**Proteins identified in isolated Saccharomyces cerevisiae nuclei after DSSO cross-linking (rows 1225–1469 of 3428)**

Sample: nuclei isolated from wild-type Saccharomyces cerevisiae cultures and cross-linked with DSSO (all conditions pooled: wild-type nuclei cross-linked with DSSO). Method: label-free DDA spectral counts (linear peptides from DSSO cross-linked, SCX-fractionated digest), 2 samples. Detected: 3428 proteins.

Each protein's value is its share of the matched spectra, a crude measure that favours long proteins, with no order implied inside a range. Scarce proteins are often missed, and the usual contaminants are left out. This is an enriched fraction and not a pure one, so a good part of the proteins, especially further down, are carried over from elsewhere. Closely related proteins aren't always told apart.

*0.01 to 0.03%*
• AAC3 (ADP,ATP carrier protein 3): known location: mitochondrion
• AAP1 (Alanine/arginine aminopeptidase)
• ABP1 (Actin-binding protein): known location: cytoplasm and cytoskeleton
• ADE12 (Adenylosuccinate synthetase): known location: cytoplasm
• ADE16 (Bifunctional purine biosynthesis protein ADE16): known location: cytoplasm and cytosol
• AHA1 (Hsp90 co-chaperone AHA1): known location: cytoplasm
• AHP1 (Peroxiredoxin AHP1): known location: cytoplasm
• AIM17 (Probable oxidoreductase AIM17): known location: mitochondrion
• AIM6 (Altered inheritance of mitochondria protein 6)
• ALG5 (Dolichyl-phosphate beta-glucosyltransferase): known location: endoplasmic reticulum
• AMS1 (Alpha-mannosidase): known location: vacuole
• ARC40 (Actin-related protein 2/3 complex subunit 1): known location: cytoplasm and cytoskeleton
• ASN1 (Asparagine synthetase [glutamine-hydrolyzing] 1)
• ATG27 (Autophagy-related protein 27): known location: cytoplasmic vesicle membrane and Golgi
• ATO3 (Ammonia transport outward protein 3): known location: cell membrane
• ATP12 (Protein ATP12, mitochondrial): known location: mitochondrion
• BBP1 (Spindle pole component BBP1): known location: cytoplasm and cytoskeleton
• BIO2 (Biotin synthase, mitochondrial): known location: mitochondrion
• BUD21 (U3 small nucleolar RNA-associated protein 16): known location: nucleus and nucleolus
• CAB5 (Dephospho-CoA kinase CAB5): known location: endoplasmic reticulum and mitochondrion
• CBF2 (Centromere DNA-binding protein complex CBF3 subunit A): known location: nucleus and chromosome
• CCL1 (Cyclin CCL1)
• CEG1 (mRNA-capping enzyme subunit alpha): known location: nucleus
• CIR1 (Probable electron transfer flavoprotein subunit beta): known location: mitochondrion
• CLC1 (Clathrin light chain): known location: cytoplasmic vesicle membrane and membrane
• CMR1 (DNA damage-binding protein CMR1): known location: cytoplasm and nucleus
• COX15 (Heme A synthase COX15): known location: mitochondrion
• COX6 (Cytochrome c oxidase subunit 6, mitochondrial): known location: mitochondrion
• CPR8 (Peptidyl-prolyl cis-trans isomerase CYP8)
• CSL4 (Exosome complex component CSL4): known location: cytoplasm and nucleus
• CSN12 (Cop9 signalosome complex subunit 12): known location: cytoplasm and nucleus
• CTR1 (Copper transport protein CTR1): known location: cell membrane
• CYC1 (Cytochrome c isoform 1): known location: mitochondrion
• CYS3 (Cystathionine gamma-lyase): known location: cytoplasm
• DCR2 (Phosphatase DCR2): known location: cytoplasm
• DET1 (Broad-range acid phosphatase DET1): known location: cytoplasm and nucleus
• DLD3 (D-2-hydroxyglutarate--pyruvate transhydrogenase DLD3): known location: cytoplasm
• DOM34 (Protein DOM34): known location: cytoplasm
• DOT6 (Transcriptional regulatory protein DOT6): known location: nucleus
• DSL1 (Protein transport protein DSL1): known location: endoplasmic reticulum
• DUO1 (DASH complex subunit DUO1): known location: nucleus and cytoplasm
• EFG1 (rRNA-processing protein EFG1): known location: nucleus and nucleolus
• ENT2 (Epsin-2): known location: cytoplasm and membrane
• EXP1 (ER export of PMA1 protein 1): known location: endoplasmic reticulum and cytoplasmic vesicle
• FMP41 (Oxaloacetate tautomerase FMP41, mitochondrial): known location: mitochondrion
• FRE7 (Ferric/cupric reductase transmembrane component 7): known location: cell membrane
• FUI1 (Uridine permease): known location: membrane
• FZO1 (Mitofusin FZO1): known location: mitochondrion
• GAS5 (1,3-beta-glucanosyltransferase GAS5): known location: secreted and cell wall
• GCD6 (Translation initiation factor eIF2B subunit epsilon): known location: cytoplasm and cytosol
• GCV1 (Aminomethyltransferase, mitochondrial): known location: mitochondrion
• GDE1 (Glycerophosphocholine phosphodiesterase GDE1): known location: cytoplasm
• GET3 (ATPase GET3): known location: cytoplasm and endoplasmic reticulum
• GPI11 (Glycosylphosphatidylinositol anchor biosynthesis protein 11): known location: endoplasmic reticulum
• GRX2 (Glutaredoxin-2): known location: cytoplasm and mitochondrion
• GTB1 (Glucosidase 2 subunit beta): known location: endoplasmic reticulum
• HCS1 (DNA polymerase alpha-associated DNA helicase A): known location: cytoplasm and nucleus
• HFA1 (Acetyl-CoA carboxylase, mitochondrial): known location: mitochondrion
• HLJ1 (Protein HLJ1)
• HOG1 (Mitogen-activated protein kinase HOG1): known location: cytoplasm and nucleus
• HRK1 (Serine/threonine-protein kinase HRK1): known location: cytoplasm
• IBD2 (Protein IBD2): known location: cytoplasm and cytoskeleton
• IES1 (Ino eighty subunit 1): known location: nucleus
• IES3 (Ino eighty subunit 3): known location: nucleus
• IES6 (Chromatin-remodeling complex subunit IES6): known location: nucleus
• IMG1 (Large ribosomal subunit protein bL19m): known location: mitochondrion
• IMG2 (Large ribosomal subunit protein mL49): known location: mitochondrion
• IML2 (Inclusion body clearance protein IML2): known location: cytoplasm and nucleus
• IMO32 (Probable alcohol acetyltransferase): known location: mitochondrion
• INP54 (Phosphatidylinositol 4,5-bisphosphate 5-phosphatase INP54): known location: endoplasmic reticulum
• IPI1 (Pre-rRNA-processing protein IPI1): known location: nucleus
• IRC20 (Uncharacterized ATP-dependent helicase IRC20): known location: nucleus
• ISC1 (Inositol phosphosphingolipids phospholipase C): known location: endoplasmic reticulum and mitochondrion
• ISU1 (Iron sulfur cluster assembly protein 1, mitochondrial): known location: mitochondrion
• JEM1 (DnaJ-like chaperone JEM1): known location: endoplasmic reticulum and nucleus
• LAP3 (Cysteine proteinase 1, mitochondrial): known location: cytoplasm and mitochondrion
• LIP5 (Lipoyl synthase, mitochondrial): known location: mitochondrion
• LSM12 (Protein LSM12): known location: cytoplasm and nucleus
• LYS14 (Lysine biosynthesis regulatory protein LYS14): known location: nucleus
• LYS20 (Homocitrate synthase, cytosolic isozyme): known location: cytoplasm
• MAG2 (E3 ubiquitin-protein ligase MAG2): known location: cytoplasm
• MAS2 (Mitochondrial-processing peptidase subunit alpha): known location: mitochondrion
• MED8 (Mediator of RNA polymerase II transcription subunit 8): known location: nucleus
• MET4 (Transcriptional activator of sulfur metabolism MET4): known location: nucleus
• MET5 (Sulfite reductase [NADPH] subunit beta): known location: cytoplasm
• MHR1 (Large ribosomal subunit protein mL67): known location: nucleus and mitochondrion
• MIC19 (MICOS complex subunit MIC19): known location: mitochondrion
• MIP1 (DNA polymerase gamma): known location: mitochondrion
• MNR2 (Manganese resistance protein MNR2): known location: membrane
• MON2 (Protein MON2): known location: Golgi
• MPD1 (Protein disulfide-isomerase MPD1): known location: endoplasmic reticulum
• MPH1 (ATP-dependent DNA helicase MPH1): known location: nucleus
• MRP1 (Small ribosomal subunit protein mS43): known location: mitochondrion
• MRPL1 (Large ribosomal subunit protein uL1m): known location: mitochondrion
• MRPL28 (Large ribosomal subunit protein mL40): known location: mitochondrion
• MRPL6 (Large ribosomal subunit protein uL6m): known location: mitochondrion
• MRPL9 (Large ribosomal subunit protein uL3m): known location: mitochondrion
• MSB1 (Morphogenesis-related protein MSB1)
• MSC6 (Meiotic sister-chromatid recombination protein 6, mitochondrial): known location: mitochondrion
• MSD1 (Aspartate--tRNA ligase, mitochondrial): known location: mitochondrion
• MSH3 (DNA mismatch repair protein MSH3): known location: nucleus
• MSS4 (Phosphatidylinositol 4-phosphate 5-kinase MSS4): known location: cell membrane
• MTF1 (Mitochondrial transcription factor 1): known location: mitochondrion
• MTO1 (Mitochondrial translation optimization protein 1): known location: mitochondrion
• NAB2 (Nuclear polyadenylated RNA-binding protein NAB2): known location: nucleus and cytoplasm
• NAP1 (Nucleosome assembly protein): known location: cytoplasm and nucleus
• NAS6 (Probable 26S proteasome regulatory subunit p28)
• NCR1 (NPC intracellular sterol transporter 1-related protein 1): known location: vacuole
• NDC80 (Kinetochore protein NDC80): known location: nucleus and chromosome
• NHP6B (Non-histone chromosomal protein 6B): known location: nucleus and chromosome
• NIP1 (Eukaryotic translation initiation factor 3 subunit C): known location: cytoplasm
• NMA2 (Nicotinamide/nicotinic acid mononucleotide adenylyltransferase 2): known location: nucleus
• NMD3 (60S ribosomal export protein NMD3): known location: cytoplasm and nucleus
• NOT3 (General negative regulator of transcription subunit 3): known location: cytoplasm and nucleus
• NPP1 (Ectonucleotide pyrophosphatase/phosphodiesterase 1): known location: membrane
• NUP82 (Nucleoporin NUP82): known location: nucleus and nuclear pore complex
• ORC4 (Origin recognition complex subunit 4): known location: nucleus
• OSH3 (Oxysterol-binding protein homolog 3): known location: cytoplasm and endoplasmic reticulum
• OST1 (Dolichyl-diphosphooligosaccharide--protein glycosyltransferase subunit 1): known location: endoplasmic reticulum
• PAM16 (Mitochondrial import inner membrane translocase subunit TIM16): known location: mitochondrion
• PAM18 (Mitochondrial import inner membrane translocase subunit TIM14): known location: mitochondrion
• PAP2 (Poly(A) RNA polymerase protein 2): known location: nucleus
• PAT1 (Deadenylation-dependent mRNA-decapping factor PAT1): known location: cytoplasm and nucleus
• PBN1 (Protein PBN1): known location: endoplasmic reticulum
• PEX19 (Peroxisomal membrane protein import receptor PEX19): known location: cytoplasm and peroxisome
• PEX6 (Peroxisomal ATPase PEX6): known location: cytoplasm and cytosol
• PFY1 (Profilin): known location: cytoplasm and cytoskeleton
• PRE8 (Proteasome subunit alpha type-2): known location: cytoplasm and nucleus
• PRP22 (Pre-mRNA-splicing factor ATP-dependent RNA helicase PRP22): known location: nucleus
• PRP3 (U4/U6 small nuclear ribonucleoprotein PRP3): known location: nucleus
• PRP6 (Pre-mRNA-splicing factor 6): known location: nucleus
• PRP9 (Pre-mRNA-splicing factor PRP9): known location: nucleus
• PRS4 (Ribose-phosphate pyrophosphokinase 4): known location: cytoplasm
• PSR2 (Probable phosphatase PSR2): known location: cell membrane
• PUP1 (Proteasome subunit beta type-2): known location: cytoplasm and nucleus
• PUS7 (Multisubstrate pseudouridine synthase 7): known location: nucleus and cytoplasm
• QCR10 (Cytochrome b-c1 complex subunit 10, mitochondrial): known location: mitochondrion
• RAS2 (Ras-like protein 2): known location: cell membrane
• RAX1 (Bud site selection protein RAX1): known location: cell membrane and bud neck
• RCL1 (rRNA processing protein RCL1): known location: nucleus and nucleolus
• RDL1 (Thiosulfate:glutathione sulfurtransferase): known location: mitochondrion
• RER2 (Dehydrodolichyl diphosphate synthase complex subunit RER2): known location: endoplasmic reticulum
• RET2 (Coatomer subunit delta): known location: cytoplasm and Golgi
• REX4 (RNA exonuclease 4): known location: nucleus
• RFC5 (Replication factor C subunit 5): known location: nucleus
• RGD1 (RHO GTPase-activating protein RGD1): known location: cytoplasm
• RIP1 (Cytochrome b-c1 complex subunit Rieske, mitochondrial): known location: mitochondrion
• RNA14 (mRNA 3'-end-processing protein RNA14): known location: nucleus and cytoplasm
• RNT1 (Ribonuclease 3)
• RPA12 (DNA-directed RNA polymerase I subunit RPA12): known location: nucleus and nucleolus
• RPA34 (DNA-directed RNA polymerase I subunit RPA34): known location: nucleus and nucleolus
• RPB10 (DNA-directed RNA polymerases I, II, and III subunit RPABC5): known location: nucleus and nucleolus
• RPB3 (DNA-directed RNA polymerase II subunit RPB3): known location: nucleus
• RPC17 (DNA-directed RNA polymerase III subunit RPC9): known location: nucleus
• RPC31 (DNA-directed RNA polymerase III subunit RPC7): known location: nucleus
• RPL30 (Large ribosomal subunit protein eL30): known location: cytoplasm
• RPL38 (Large ribosomal subunit protein eL38): known location: cytoplasm
• RPN9 (26S proteasome regulatory subunit RPN9)
• RPP2B (Large ribosomal subunit protein P2B): known location: cytoplasm
• RPS12 (Small ribosomal subunit protein eS12): known location: cytoplasm
• RPS23B (Small ribosomal subunit protein uS12B): known location: cytoplasm
• RPS29A (Small ribosomal subunit protein uS14A): known location: cytoplasm
• RRP17 (Ribosomal RNA-processing protein 17): known location: nucleus and nucleolus
• RRP7 (Ribosomal RNA-processing protein 7): known location: nucleus and nucleolus
• RRT14 (Regulator of rDNA transcription protein 14): known location: nucleus and nucleolus
• RSC9 (Chromatin structure-remodeling complex subunit RSC9): known location: nucleus
• RSM25 (Small ribosomal subunit protein mS23): known location: mitochondrion
• RTT102 (Regulator of Ty1 transposition protein 102): known location: nucleus
• SAC6 (Fimbrin)
• SAP30 (Transcriptional regulatory protein SAP30): known location: nucleus
• SAR1 (Small COPII coat GTPase SAR1): known location: cytoplasmic vesicle and copii-coated vesicle membrane
• SDA1 (Protein SDA1): known location: nucleus and nucleolus
• SDH2 (Succinate dehydrogenase [ubiquinone] iron-sulfur subunit, mitochondrial): known location: mitochondrion
• SEA4 (SEH-associated protein 4): known location: cytoplasm and vacuole
• SEC10 (Exocyst complex component SEC10)
• SEC16 (COPII coat assembly protein SEC16): known location: endoplasmic reticulum
• SEC2 (Rab guanine nucleotide exchange factor SEC2): known location: bud neck and bud tip
• SEC22 (Protein transport protein SEC22): known location: membrane and endoplasmic reticulum
• SEC62 (Translocation protein SEC62): known location: endoplasmic reticulum
• SEH1 (Nucleoporin SEH1): known location: nucleus and nuclear pore complex
• SFH1 (Chromatin structure-remodeling complex subunit SFH1): known location: nucleus
• SFK1 (Protein SFK1): known location: cell membrane
• SHP1 (UBX domain-containing protein 1): known location: nucleus and cytoplasm
• SLA2 (Protein SLA2): known location: cell membrane and cytoplasm
• SMD3 (Small nuclear ribonucleoprotein Sm D3): known location: cytoplasm and cytosol
• SNF1 (Carbon catabolite-derepressing protein kinase): known location: cytoplasm and nucleus
• SNF6 (Transcription regulatory protein SNF6): known location: nucleus
• SOD1 (Superoxide dismutase [Cu-Zn]): known location: cytoplasm and mitochondrion
• SPC34 (DASH complex subunit SPC34): known location: nucleus and cytoplasm
• SPT4 (Transcription elongation factor SPT4): known location: nucleus and chromosome
• SRB4 (Mediator of RNA polymerase II transcription subunit 17): known location: nucleus
• SRS2 (ATP-dependent DNA helicase SRS2): known location: nucleus
• SSE2 (Heat shock protein homolog SSE2)
• SSH1 (Sec sixty-one protein homolog): known location: endoplasmic reticulum
• SSO2 (Protein SSO2): known location: membrane
• SSP120 (Protein SSP120)
• STE6 (Alpha-factor-transporting ATPase): known location: membrane
• SWI6 (Regulatory protein SWI6): known location: nucleus and cytoplasm
• TAF10 (SAGA complex/transcription factor TFIID complex subunit TAF10): known location: nucleus
• TAF11 (Transcription initiation factor TFIID subunit 11): known location: nucleus
• TAL1 (Transaldolase)
• TAN1 (tRNA acetyltransferase TAN1): known location: cytoplasm and nucleus
• TCO89 (Target of rapamycin complex 1 subunit TCO89): known location: cell membrane and vacuole
• TDH1 (Glyceraldehyde-3-phosphate dehydrogenase 1): known location: cytoplasm
• TES1 (Peroxisomal acyl-coenzyme A thioester hydrolase 1): known location: peroxisome
• TFA2 (Transcription initiation factor IIE subunit beta): known location: nucleus
• TFC7 (Transcription factor tau 55 kDa subunit): known location: nucleus
• TIF34 (Eukaryotic translation initiation factor 3 subunit I): known location: cytoplasm
• TIM23 (Mitochondrial import inner membrane translocase subunit TIM23): known location: mitochondrion
• TIP20 (Protein transport protein TIP20): known location: endoplasmic reticulum
• TMA108 (Protein TMA108): known location: cytoplasm
• TMA20 (Translation machinery-associated protein 20): known location: cytoplasm
• TOF1 (Topoisomerase 1-associated factor 1): known location: nucleus
• TPM2 (Tropomyosin-2): known location: cytoplasm and cytoskeleton
• TPS1 (Alpha,alpha-trehalose-phosphate synthase [UDP-forming] 56 kDa subunit): known location: cytoplasm
• TRS120 (Trafficking protein particle complex II-specific subunit 120): known location: Golgi
• TRZ1 (Ribonuclease Z): known location: cytoplasm and nucleus
• TUB4 (Tubulin gamma chain): known location: cytoplasm and cytoskeleton
• UBX7 (UBX domain-containing protein 7): known location: endoplasmic reticulum
• UFD2 (E4 ubiquitin-protein ligase UFD2): known location: cytoplasm and nucleus
• UME1 (Transcriptional regulatory protein UME1): known location: cytoplasm and nucleus
• USO1 (Intracellular protein transport protein USO1): known location: cytoplasm and cytoskeleton
• UTP25 (U3 small nucleolar RNA-associated protein 25): known location: nucleus and nucleolus
• UTP5 (U3 small nucleolar RNA-associated protein 5): known location: nucleus and nucleolus
• UTR1 (NAD(+) kinase)
• VAM7 (Vacuolar morphogenesis protein 7): known location: vacuole
• VMA10 (V-type proton ATPase subunit G): known location: vacuole
• VMA8 (V-type proton ATPase subunit D): known location: vacuole
• VPS45 (Vacuolar protein sorting-associated protein 45): known location: cytoplasm and vacuole
• VPS72 (Vacuolar protein sorting-associated protein 72): known location: nucleus
• VTC2 (Vacuolar transporter chaperone complex subunit 2): known location: vacuole and cytoplasm
• YAF9 (Protein AF-9 homolog): known location: cytoplasm and nucleus
• YBL086C (Uncharacterized protein YBL086C)
• YCR051W (Ankyrin repeat-containing protein YCR051W)
• YDR341C (Arginine--tRNA ligase, cytoplasmic): known location: cytoplasm and cytosol
• YGL185C (Putative 2-hydroxyacid dehydrogenase YGL185C)
• YIL108W (Putative zinc metalloproteinase YIL108W): known location: cytoplasm
• YML6 (Large ribosomal subunit protein uL4m): known location: mitochondrion
• YMR099C (Glucose-6-phosphate 1-epimerase)
• YMR31 (Alpha-ketoglutarate dehydrogenase subunit 4, mitochondrial): known location: mitochondrion
• YNL134C (Uncharacterized protein YNL134C)
• YNL208W (Uncharacterized protein YNL208W): known location: mitochondrion
• YPL225W (Protein PBDC1 homolog): known location: cytoplasm
• YPT1 (GTP-binding protein YPT1): known location: endoplasmic reticulum and Golgi
• YPT52 (GTP-binding protein YPT52): known location: cell membrane and endoplasmic reticulum